## Heart mitochondrial proteome of Twinkle (Twnk) conditional knockout versus control mice

Twinkle, encoded by Twnk, is the replicative helicase of mitochondrial DNA; without it mtDNA is progressively lost, and with it the templates for mitochondrial rRNAs, tRNAs and 13 respiratory chain subunits. Twnk was deleted in heart by Cre recombinase acting on floxed alleles, and purified heart mitochondria from end-stage knockouts were compared with floxed controls without Cre.

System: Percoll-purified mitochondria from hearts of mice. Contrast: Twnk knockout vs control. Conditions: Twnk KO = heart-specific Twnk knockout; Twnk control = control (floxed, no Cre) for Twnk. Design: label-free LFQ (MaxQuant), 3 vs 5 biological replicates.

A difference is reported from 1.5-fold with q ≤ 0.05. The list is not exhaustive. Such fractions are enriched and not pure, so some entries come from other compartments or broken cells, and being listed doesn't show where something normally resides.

Of 673 proteins compared, 87 were higher and 129 lower in “Twnk KO” than in “Twnk control”.

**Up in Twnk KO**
Aldh1l2 [94-fold, 3/3 agree]
Trnt1 [17-fold, 3/3 agree]
Cyb5r1 [15-fold, 3/3 agree]
Hax1 [7.2-fold, 3/3 agree]
Stoml2 [6.8-fold, 3/3 agree]
Shmt2 [5.2-fold, 3/3 agree]
Lonp1 [4.2-fold, 3/3 agree]
Chchd10 [4.2-fold, 3/3 agree]
Spryd4 [3.8-fold, 3/3 agree]
Aars2 [3.3-fold, 3/3 agree]
Lyrm2 [3-fold, 3/3 agree]
Spg7 [2.9-fold, 3/3 agree]
Pnpla8 [2.9-fold, 3/3 agree]
Cbr2 [2.8-fold, 3/3 agree]
Gls [2.7-fold, 3/3 agree]
Ppia [2.6-fold, 3/3 agree]
Acot2 [2.6-fold, 3/3 agree]
Gsr [2.5-fold, 3/3 agree]
Htra2 [2.5-fold, 3/3 agree]
Clpb [2.3-fold, 3/3 agree]
Yars2 [2.3-fold, 3/3 agree]
Card19 [2.2-fold, 3/3 agree]
Acot9/Acot10 [2.2-fold, 3/3 agree]
Rhot2 [2.1-fold, 3/3 agree]
Aldh1b1 [2.1-fold, 3/3 agree]
Afg3l2 [2.1-fold, 3/3 agree]
Hibadh [2-fold, 3/3 agree]
Surf1 [2-fold, 3/3 agree]
Ptrh2 [2-fold, 3/3 agree]
Cpt1a [2-fold, 2/2 agree]
Slmap [2-fold, 3/3 agree]
Chchd6 [2-fold, 3/3 agree]
Hk1 [1.9-fold, 3/3 agree]
Them4 [1.9-fold, 3/3 agree]
Gk [1.9-fold, 3/3 agree]
Nudt8 [1.9-fold, 3/3 agree]
Acot7 [1.8-fold, 3/3 agree]
Pam16 [1.8-fold, 3/3 agree]
Clpx [1.8-fold, 3/3 agree]
Ptges2 [1.8-fold, 3/3 agree]
Yme1l1 [1.8-fold, 3/3 agree]
Hspa9 [1.8-fold, 3/3 agree]
Ptpmt1 [1.8-fold, 3/3 agree]
Atad3a [1.8-fold, 3/3 agree]
Gpx4 [1.8-fold, 3/3 agree]
Hdhd5 [1.8-fold, 3/3 agree]
Lap3 [1.8-fold, 3/3 agree]
Slc25a5 [1.7-fold, 3/3 agree]
Acsf2 [1.7-fold, 3/3 agree]
C1qbp [1.7-fold, 3/3 agree]
Fdxr [1.7-fold, 3/3 agree]
Tmem11 [1.7-fold, 3/3 agree]
Nfu1 [1.7-fold, 3/3 agree]
Poldip2 [1.7-fold, 3/3 agree]
Pmpca [1.7-fold, 3/3 agree]
Timm8a1 [1.7-fold, 3/3 agree]
Chchd4 [1.7-fold, 3/3 agree]
Gfer [1.7-fold, 3/3 agree]
Dnajc11 [1.7-fold, 3/3 agree]
Atp5if1 [1.7-fold, 3/3 agree]
Suclg2 [1.6-fold, 3/3 agree]
Timm10 [1.6-fold, 3/3 agree]
Coa3 [1.6-fold, 3/3 agree]
Hars2 [1.6-fold, 3/3 agree]
Ndufaf6 [1.6-fold, 3/3 agree]
Tsfm [1.6-fold, 3/3 agree]
Ccdc90b [1.6-fold, 3/3 agree]
Mfn2 [1.6-fold, 3/3 agree]
Mtres1 [1.6-fold, 3/3 agree]
Tomm70 [1.6-fold, 3/3 agree]
Timm44 [1.5-fold, 3/3 agree]
Hdhd3 [1.5-fold, 3/3 agree]
Grpel1 [1.5-fold, 3/3 agree]
Hagh [1.5-fold, 3/3 agree]
Dnaja3 [1.5-fold, 3/3 agree]
Triap1 [1.5-fold, 3/3 agree]
Timm13 [1.5-fold, 3/3 agree]

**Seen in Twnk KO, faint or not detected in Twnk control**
Aldh18a1 [3/3 replicates]
Maoa [3/3 replicates]
Mthfd2 [3/3 replicates]
Pck2 [3/3 replicates]
Pycr1 [3/3 replicates]
Mthfd1l [3/3 replicates]
Gars1 [3/3 replicates]
Dnajc15 [3/3 replicates]
Pycr2 [3/3 replicates]
Nipsnap3b [3/3 replicates]

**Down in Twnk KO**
Mrps35 [8.9-fold, 2/2 agree]
Mrpl39 [7.4-fold, 2/2 agree]
Mrps30 [7-fold, 3/3 agree]
Mtnd4 [7-fold, 2/2 agree]
Mrps9 [6.6-fold, 3/3 agree]
Mrpl28 [5.3-fold, 3/3 agree]
Ndufb11 [4.7-fold, 3/3 agree]
Tfam [4.7-fold, 3/3 agree]
Cox6a2 [4.5-fold, 3/3 agree]
Mfn1 [4-fold, 2/2 agree]
Ndufa3 [4-fold, 3/3 agree]
Ndufc2 [3.9-fold, 3/3 agree]
Slirp [3.9-fold, 3/3 agree]
Ndufs5 [3.9-fold, 3/3 agree]
Ndufb6 [3.8-fold, 3/3 agree]
Mtco2 [3.6-fold, 3/3 agree]
Mrps15 [3.6-fold, 3/3 agree]
Lrpprc [3.6-fold, 3/3 agree]
Cox6b1 [3.5-fold, 3/3 agree]
Dap3 [3.5-fold, 3/3 agree]
Mrps22 [3.4-fold, 3/3 agree]
Cox5b [3.4-fold, 3/3 agree]
Ndufb8 [3.4-fold, 3/3 agree]
Ndufa12 [3.3-fold, 3/3 agree]
Ndufa2 [3.3-fold, 3/3 agree]
Ndufv1 [3.3-fold, 3/3 agree]
Ndufv2 [3.2-fold, 3/3 agree]
Ndufs1 [3.2-fold, 3/3 agree]
Mrpl13 [3.1-fold, 2/2 agree]
Ndufs3 [3.1-fold, 3/3 agree]
Cox7c [3.1-fold, 3/3 agree]
Ndufb9 [3-fold, 3/3 agree]
Mrpl46 [3-fold, 3/3 agree]
Uqcr11 [3-fold, 3/3 agree]
Mrpl40 [3-fold, 3/3 agree]
Cox7a1 [3-fold, 3/3 agree]
Ndufa7 [3-fold, 3/3 agree]
Ndufa10 [2.9-fold, 3/3 agree]
Mrpl14 [2.9-fold, 3/3 agree]
Mrpl22 [2.9-fold, 3/3 agree]
Ndufa5 [2.9-fold, 3/3 agree]
Mrpl43 [2.8-fold, 3/3 agree]
Cox8b [2.8-fold, 3/3 agree]
Ndufa8 [2.8-fold, 3/3 agree]
Mrpl1 [2.8-fold, 3/3 agree]
Ndufa13 [2.8-fold, 3/3 agree]
Mrps31 [2.8-fold, 3/3 agree]
Ndufb4 [2.7-fold, 3/3 agree]
Ndufb3 [2.7-fold, 3/3 agree]
Ndufb7 [2.7-fold, 3/3 agree]
Ndufs2 [2.6-fold, 3/3 agree]
Cox6c [2.6-fold, 3/3 agree]
Uqcrb [2.6-fold, 3/3 agree]
Ndufs8 [2.6-fold, 3/3 agree]
Ndufb10 [2.6-fold, 3/3 agree]
Ndufa9 [2.6-fold, 3/3 agree]
Ndufs7 [2.5-fold, 3/3 agree]
Ndufa4 [2.5-fold, 3/3 agree]
Ndufa6 [2.5-fold, 3/3 agree]
Ndufs4 [2.5-fold, 3/3 agree]
Ndufb5 [2.4-fold, 3/3 agree]
Mrpl53 [2.4-fold, 3/3 agree]
Cox4i1 [2.4-fold, 3/3 agree]
Ndufs6 [2.4-fold, 3/3 agree]
Cox5a [2.4-fold, 3/3 agree]
Mrps17 [2.3-fold, 2/2 agree]
Ndufa11 [2.3-fold, 3/3 agree]
Uqcrc2 [2.2-fold, 3/3 agree]
Uqcrfs1 [2.2-fold, 3/3 agree]
Kif5b [2.2-fold, 3/3 agree]
Mrpl24 [2.2-fold, 3/3 agree]
Mrpl41 [2-fold, 3/3 agree]
Mrps23 [2-fold, 3/3 agree]
Mrpl47 [2-fold, 3/3 agree]
Mrps16 [2-fold, 2/2 agree]
Uqcrq [2-fold, 3/3 agree]
Apoh [2-fold, 3/3 agree]
Mrps28 [2-fold, 3/3 agree]
Tha1 [1.9-fold, 3/3 agree]
Uqcrc1 [1.9-fold, 3/3 agree]
Ivd [1.9-fold, 3/3 agree]
Mrps6 [1.9-fold, 3/3 agree]
Acsl1 [1.9-fold, 3/3 agree]
Atp2a2 [1.8-fold, 3/3 agree]
Mmut [1.8-fold, 3/3 agree]
Mrps2 [1.8-fold, 2/2 agree]
Mrps26 [1.8-fold, 2/2 agree]
Cox7a2 [1.7-fold, 3/3 agree]
Perm1 [1.7-fold, 3/3 agree]
Chchd7 [1.7-fold, 2/2 agree]
Gstk1 [1.7-fold, 3/3 agree]
Tufm [1.7-fold, 3/3 agree]
Dut [1.7-fold, 3/3 agree]
Spr [1.6-fold, 3/3 agree]
Coq3 [1.6-fold, 3/3 agree]
Adhfe1 [1.6-fold, 3/3 agree]
Coq9 [1.6-fold, 3/3 agree]
Mtfp1 [1.6-fold, 3/3 agree]
Msrb2 [1.6-fold, 3/3 agree]
Gcdh [1.5-fold, 3/3 agree]
Ech1 [1.5-fold, 3/3 agree]

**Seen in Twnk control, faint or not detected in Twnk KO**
Mrps5 [5/5 replicates]
Romo1 [4/5 replicates]
Mrpl9 [5/5 replicates]
Mrpl3 [5/5 replicates]
Mrpl38 [5/5 replicates]
Mrpl50 [5/5 replicates]
Mrpl17 [4/5 replicates]
Mrpl2 [5/5 replicates]
Mrps11 [5/5 replicates]
Mrpl27 [5/5 replicates]
Gadd45gip1 [4/5 replicates]
Ptcd3 [5/5 replicates]
Mrps18b [5/5 replicates]
Mrpl21 [5/5 replicates]
Mrpl16 [5/5 replicates]
Mrpl44 [5/5 replicates]
Mrpl48 [4/5 replicates]
Tefm [5/5 replicates]
Casq2 [5/5 replicates]
Mrpl33 [5/5 replicates]
Mrps24 [5/5 replicates]
Mrpl55 [4/5 replicates]
Mrpl49 [5/5 replicates]
Pf4 [4/5 replicates]
Ppm1k [5/5 replicates]
Hsd17b4 [4/5 replicates]
Mrpl18 [5/5 replicates]
Gcat [4/5 replicates]

Mitoribosomal proteins make up much of the decrease, many falling below detection, together with complex I subunits, the mtDNA-binding protein TFAM and the mRNA-binding protein LRPPRC, as expected when mtDNA is depleted. Increases feature the mitochondrial one-carbon and proline synthesis enzymes and the proteases Lonp1, Htra2 and Spg7. Twinkle itself was not detected in either group.